cbiH – Cobalt-precorrin-3B C(17)-methyltransferase (Cobalt-precorrin-3 methyltransferase) (Cobalt-precorrin-3 methylase) in Clostridioides difficile

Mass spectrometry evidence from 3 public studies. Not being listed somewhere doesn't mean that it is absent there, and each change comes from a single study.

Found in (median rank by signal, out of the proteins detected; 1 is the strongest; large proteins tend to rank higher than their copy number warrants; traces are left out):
  cultured cells — no. 650 of 1600 (3 studies, 500 to 690)
  cultured cells (Clostridioides difficile with Agathobacter rectalis) — no. 830 of 1700 (1 study)

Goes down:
  co-culture with Agathobacter rectalis vs mono-culture, in Clostridioides difficile 630 grown anaerobically in mGAM medium: 2.1-fold (n=4)